## Gja5 Gap junction alpha-5 protein, Mus musculus

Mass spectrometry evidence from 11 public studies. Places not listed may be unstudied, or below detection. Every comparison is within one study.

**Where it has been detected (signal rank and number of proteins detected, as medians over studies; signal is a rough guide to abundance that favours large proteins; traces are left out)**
* mesangial cells — no. 370 of 3500 (1 study)
* kidney glomerulus — no. 700 of 8800 (1 study)
* bEnd.3 cells — no. 1600 of 5300 (2 studies, 1500 to 1800)
* glomeruli — no. 2200 of 9700 (1 study)
* glomerulus — no. 2800 of 6200 (4 studies, 1400 to 4400)
* heart — no. 3300 of 6000 (1 study)
* aorta — no. 3300 of 4800 (1 study)
* lung — no. 4900 of 9100 (2 studies, 4000 to 5700)

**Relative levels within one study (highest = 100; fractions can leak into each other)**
* mesangial cells 100, glomerular endothelial cells 2

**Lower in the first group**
* bleomycin-induced fibrosis at day 28 vs healthy day 0, in lung tissue of mice: 1.8x (n=4)

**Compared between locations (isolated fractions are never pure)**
* mesangial cells vs endothelial cells, in Mus musculus: 42x higher (n=5)